**Phosphatidylinositol transfer protein alpha isoform (pitpnab) in Danio rerio**

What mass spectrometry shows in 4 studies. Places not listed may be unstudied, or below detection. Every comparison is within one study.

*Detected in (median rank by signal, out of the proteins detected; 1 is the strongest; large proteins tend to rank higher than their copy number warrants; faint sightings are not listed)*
- larva; #1500 of 6000 (1 study)
- eye; #1500 of 2700 (1 study)
- sperm; #3000 of 4700 (1 study)
- embryo; #4800 of 7700 (1 study)